Homo sapiens BHLHE41, Class E basic helix-loop-helix protein 41

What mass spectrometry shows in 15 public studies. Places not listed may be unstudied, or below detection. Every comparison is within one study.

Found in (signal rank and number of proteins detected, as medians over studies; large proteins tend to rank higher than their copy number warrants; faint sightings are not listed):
• U2OS cells; no. 5100 of 8000 (1 study)
• SK-MEL-28 cells; no. 6900 of 11000 (1 study)

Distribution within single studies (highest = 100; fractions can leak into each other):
• TANOUE cells 100, 380 cells 69, TMD5 cells 69, COG-LL-317 cells 41, down to HAL-01 cells 20

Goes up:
• cultured human cells (FamB set); Torin vs DMSO: 1.9x (n=4)
• human Huh7 hepatoma cells; 1 mM FAC vs untreated: quantified only in 1 mM FAC (n=4)
• human Huh7 hepatoma cells; 10 mM FAC vs untreated: quantified only in 10 mM FAC (n=4)
• human Huh7 hepatoma cells; 10 mM FAC with copper vs untreated: quantified only in 10 mM Cu-FAC (n=4)
• human KM-12 colorectal cancer cells; 100 nM CG-428 (2 h) vs DMSO: 1.5x (n=3)
• human PaTu-8902 pancreatic cancer cells; 500 nM brequinar (7 days) vs DMSO: 2.6x (n=3)
• human PaTu-8902 pancreatic cancer cells; 5 uM brequinar (7 days) vs DMSO: 2.4x (n=3)
• primary proximal tubular epithelial cells cultured from human kidney; hypoxia (1% O2, 24 h) vs normoxia (20% O2, 24 h): 1.6x (n=3)

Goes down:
• human 22Rv1 prostate cancer cells; 5 nM SIM1-Me (4 h) vs DMSO: 1.8x (n=5)
• differentiated polarized monolayers of human ARPE-19 cells; LPS (24 h) vs untreated: 1.5x (n=3)
• cultured human cells (FamB set); Torin plus ATR inhibitor vs Torin alone: 1.4x (n=4)
• human PANC-1 pancreatic cancer cells; RMC-7977 (24 h) vs DMSO: 1.6x (n=3)
• human PANC-1 pancreatic cancer cells; RMC-7977 (168 h) vs DMSO: 1.8x (n=3)

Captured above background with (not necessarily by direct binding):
• streptavidin pull-downs of biotinylated proteins from human WM164 melanoma cells expressing TurboID; TurboID-MAFG proximity labeling vs TurboID-NLS control: 4.3x (n=3)

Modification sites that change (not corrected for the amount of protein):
• S122 phosphorylation (Q9C0J9): human cardiac myocytes (HCM) in culture; 10% serum (10 min) vs untreated: 2.4x lower (n=4)
• T236 phosphorylation (Q9C0J9): human PANC-1 pancreatic carcinoma cells; vvDD-IL2 vaccinia virus infection vs mock: 2.1x lower (n=4)
• T236 phosphorylation (Q9C0J9): human RPE-1 retinal pigment epithelial cells; kinase-dead DYRK1A(K188R)-SFB vs wild-type DYRK1A-SFB overexpression: 2x lower (n=4)
• T238 phosphorylation (Q9C0J9): human PANC-1 pancreatic carcinoma cells; vvDD-IL2 vaccinia virus infection vs mock: 1.7x lower (n=4)